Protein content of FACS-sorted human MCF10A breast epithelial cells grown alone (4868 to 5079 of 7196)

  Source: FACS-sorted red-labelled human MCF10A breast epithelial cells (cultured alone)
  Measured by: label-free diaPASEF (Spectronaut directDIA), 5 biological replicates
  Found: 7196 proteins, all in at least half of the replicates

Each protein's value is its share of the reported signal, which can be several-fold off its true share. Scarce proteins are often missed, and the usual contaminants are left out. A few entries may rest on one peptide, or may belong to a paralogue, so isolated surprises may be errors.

TIFA [Q96CG3]: 15 ppm; HYCC1 [Q9BYI3]: 15 ppm; INTS5 [Q6P9B9]: 15 ppm; NAV1 [Q8NEY1]: 15 ppm; THEM4 [Q5T1C6]: 15 ppm; TVP23C/TVP23B [Q96ET8]: 15 ppm; SNRPN [P63162]: 15 ppm; SP1 [P08047]: 15 ppm; C1orf174 [Q8IYL3]: 15 ppm; ARHGAP10 [A1A4S6]: 15 ppm.
CHPT1 [Q8WUD6]: 15 ppm; GPATCH8 [Q9UKJ3]: 15 ppm; HIRA [P54198]: 14 ppm; AP4E1 [Q9UPM8]: 14 ppm; MAP7D3 [Q8IWC1]: 14 ppm; DAPK3 [O43293]: 14 ppm; ROMO1 [P60602]: 14 ppm; YPEL5 [P62699]: 14 ppm; RBM45 [Q8IUH3]: 14 ppm; TRIM21 [P19474]: 14 ppm.
TMEM245 [Q9H330]: 14 ppm; MICALL2 [Q8IY33]: 14 ppm; MBOAT2 [Q6ZWT7]: 14 ppm; RRAS [P10301]: 14 ppm; DHRSX [Q8N5I4]: 14 ppm; MCL1 [Q07820]: 14 ppm; CLK3 [P49761]: 14 ppm; SOAT1 [P35610]: 14 ppm; GGCX [P38435]: 14 ppm; EPN3 [Q9H201]: 14 ppm.
CCNC [P24863]: 14 ppm; MIER1 [Q8N108]: 14 ppm; PIAS3 [Q9Y6X2]: 14 ppm; KIAA0319L [Q8IZA0]: 14 ppm; HMCES [Q96FZ2]: 14 ppm; TRIO [O75962]: 14 ppm; CCDC174 [Q6PII3]: 14 ppm, found in 4 of 5; CHAC2 [Q8WUX2]: 14 ppm; PTCD1 [O75127]: 14 ppm; SFSWAP [Q12872]: 14 ppm.
INCENP [Q9NQS7]: 14 ppm, found in 4 of 5; TCAF1 [Q9Y4C2]: 14 ppm; CDC42SE2 [Q9NRR3]: 14 ppm; NHERF2 [Q15599]: 14 ppm; POLA2 [Q14181]: 14 ppm; RAB5IF [Q9BUV8]: 14 ppm; TYSND1 [Q2T9J0]: 14 ppm; CBX4 [O00257]: 14 ppm; SLC38A2 [Q96QD8]: 14 ppm; HDHD2 [Q9H0R4]: 14 ppm.
MRPL57 [Q9BQC6]: 14 ppm; TYK2 [P29597]: 14 ppm; CETN2 [P41208]: 14 ppm; C5orf22 [Q49AR2]: 14 ppm; UBXN8 [O00124]: 14 ppm; SLC39A1 [Q9NY26]: 14 ppm; LIPE [Q05469]: 14 ppm; TPRG1L [Q5T0D9]: 14 ppm; PSMD10 [O75832]: 14 ppm; LTBR [P36941]: 14 ppm.
PEG10 [Q86TG7]: 14 ppm; PDK3 [Q15120]: 14 ppm; GLT8D1 [Q68CQ7]: 14 ppm; BET1L [Q9NYM9]: 14 ppm, found in 4 of 5; BARD1 [Q99728]: 14 ppm, found in 3 of 5; HLA-E [P13747]: 14 ppm, found in 3 of 5; KBTBD4 [Q9NVX7]: 14 ppm; SCAF1 [Q9H7N4]: 14 ppm; VPS37A [Q8NEZ2]: 14 ppm; SPRYD7 [Q5W111]: 14 ppm.
LIMK2 [P53671]: 14 ppm; APOBEC3F [Q8IUX4]: 14 ppm; UQCC3 [Q6UW78]: 14 ppm; TMEM68 [Q96MH6]: 14 ppm; RETREG2 [Q8NC44]: 14 ppm; CTDSP1 [Q9GZU7]: 14 ppm; PIK3CB [P42338]: 14 ppm; NOPCHAP1 [Q8N5I9]: 14 ppm; LAMA5 [O15230]: 14 ppm; PFDN4 [Q9NQP4]: 14 ppm.
SPG21 [Q9NZD8]: 14 ppm; FRMD8 [Q9BZ67]: 14 ppm; RPAIN [Q86UA6]: 14 ppm; SAV1 [Q9H4B6]: 14 ppm; SPATS2L [Q9NUQ6]: 14 ppm; GMEB2 [Q9UKD1]: 14 ppm; PARS2 [Q7L3T8]: 14 ppm; MITD1 [Q8WV92]: 14 ppm; IDUA [P35475]: 14 ppm; TBC1D10A [Q9BXI6]: 14 ppm.
LRATD2 [Q96KN1]: 14 ppm; LRRC14 [Q15048]: 14 ppm; ACP6 [Q9NPH0]: 14 ppm; FER [P16591]: 14 ppm; USP13 [Q92995]: 14 ppm; GCFC2 [P16383]: 14 ppm; RIPK1 [Q13546]: 14 ppm; GALNT6 [Q8NCL4]: 14 ppm; KAT2A [Q92830]: 14 ppm; FKBP14 [Q9NWM8]: 14 ppm.
PAN2 [Q504Q3]: 14 ppm; CLN5 [O75503]: 14 ppm; PHACTR4 [Q8IZ21]: 14 ppm; POLB [P06746]: 14 ppm; CCNH [P51946]: 14 ppm; IBTK [Q9P2D0]: 14 ppm; MRPL30 [Q8TCC3]: 14 ppm; KLHL36 [Q8N4N3]: 14 ppm; ECSIT [Q9BQ95]: 14 ppm; CHMP4C [Q96CF2]: 14 ppm.
YIPF3 [Q9GZM5]: 14 ppm; ECT2 [Q9H8V3]: 14 ppm, found in 4 of 5; SPRY4 [Q9C004]: 14 ppm; ISG20L2 [Q9H9L3]: 14 ppm; LPGAT1 [Q92604]: 14 ppm; CEP44 [Q9C0F1]: 14 ppm; GRN [P28799]: 14 ppm; GPBP1 [Q86WP2]: 14 ppm, found in 4 of 5; SH2D3A [Q9BRG2]: 14 ppm; PPP3CC [P48454]: 14 ppm.
MLST8 [Q9BVC4]: 14 ppm; RHOB [P62745]: 14 ppm; NDE1 [Q9NXR1]: 14 ppm; MAPKAP1 [Q9BPZ7]: 14 ppm; CDC34 [P49427]: 14 ppm; DOCK4 [Q8N1I0]: 14 ppm, found in 4 of 5; POFUT1 [Q9H488]: 14 ppm; FBXO17 [Q96EF6]: 14 ppm; TMEM62 [Q0P6H9]: 14 ppm; HOOK2 [Q96ED9]: 14 ppm.
CIR1 [Q86X95]: 14 ppm; TSEN2 [Q8NCE0]: 14 ppm; PTPN13 [Q12923]: 14 ppm; MORC2 [Q9Y6X9]: 14 ppm; PTRHD1 [Q6GMV3]: 14 ppm; MYO9A [B2RTY4]: 14 ppm; MAST4 [O15021]: 14 ppm; SAA1 [P0DJI8]: 14 ppm; CREB1 [P16220]: 14 ppm; ANAPC10 [Q9UM13]: 14 ppm.
VARS2 [Q5ST30]: 14 ppm; ZFP36L1 [Q07352]: 14 ppm; AAR2 [Q9Y312]: 14 ppm; GPR107 [Q5VW38]: 14 ppm; TRMU [O75648]: 14 ppm; TAF6L [Q9Y6J9]: 14 ppm; PLBD2 [Q8NHP8]: 14 ppm; PDCD2L [Q9BRP1]: 14 ppm; MYO5B [Q9ULV0]: 14 ppm; WFS1 [O76024]: 14 ppm.
IRF5 [Q13568]: 13 ppm; TAOK2 [Q9UL54]: 13 ppm; CPTP [Q5TA50]: 13 ppm; DOCK6 [Q96HP0]: 13 ppm; JAGN1 [Q8N5M9]: 13 ppm; PIGG [Q5H8A4]: 13 ppm; TSR3 [Q9UJK0]: 13 ppm; ZDHHC5 [Q9C0B5]: 13 ppm; DMXL1 [Q9Y485]: 13 ppm; KDM2A [Q9Y2K7]: 13 ppm.
FADS3 [Q9Y5Q0]: 13 ppm; FBXO28 [Q9NVF7]: 13 ppm; RNF167 [Q9H6Y7]: 13 ppm; CDC42BPG [Q6DT37]: 13 ppm; ARHGAP17 [Q68EM7]: 13 ppm; LIG4 [P49917]: 13 ppm; PHF23 [Q9BUL5]: 13 ppm; TRIM65 [Q6PJ69]: 13 ppm; YIF1A [O95070]: 13 ppm; CTDSPL2 [Q05D32]: 13 ppm.
MICU1 [Q9BPX6]: 13 ppm; TSEN54 [Q7Z6J9]: 13 ppm; TTC5 [Q8N0Z6]: 13 ppm; YRDC [Q86U90]: 13 ppm; PCTP [Q9UKL6]: 13 ppm; B3GAT3 [O94766]: 13 ppm; AMZ2 [Q86W34]: 13 ppm; BORCS5 [Q969J3]: 13 ppm; MAN2A1 [Q16706]: 13 ppm; SARG [Q9BW04]: 13 ppm.
RBIS [Q8N0T1]: 13 ppm; DCAF10 [Q5QP82]: 13 ppm; SFT2D3 [Q587I9]: 13 ppm; ZNF280C [Q8ND82]: 13 ppm; STK32C [Q86UX6]: 13 ppm; PPIL2 [Q13356]: 13 ppm; ELF1 [P32519]: 13 ppm; SMYD5 [Q6GMV2]: 13 ppm; LIX1L [Q8IVB5]: 13 ppm; DPH6 [Q7L8W6]: 13 ppm.
EZH2 [Q15910]: 13 ppm; COMMD9 [Q9P000]: 13 ppm; NCK2 [O43639]: 13 ppm; BCKDK [O14874]: 13 ppm; GHDC [Q8N2G8]: 13 ppm; PDZD11 [Q5EBL8]: 13 ppm; SLC30A6 [Q6NXT4]: 13 ppm; LONP2 [Q86WA8]: 13 ppm; APAF1 [O14727]: 13 ppm, found in 4 of 5; MAU2 [Q9Y6X3]: 13 ppm.
SCML2 [Q9UQR0]: 13 ppm; VMA22 [Q96NT0]: 13 ppm; UVRAG [Q9P2Y5]: 13 ppm; EPS8L1 [Q8TE68]: 13 ppm; CROT [Q9UKG9]: 13 ppm; CLK4 [Q9HAZ1]: 13 ppm; TNRC6B [Q9UPQ9]: 13 ppm; SNIP1 [Q8TAD8]: 13 ppm; GK [P32189]: 13 ppm; CD81 [P60033]: 13 ppm.
SORT1 [Q99523]: 13 ppm; HDAC7 [Q8WUI4]: 13 ppm.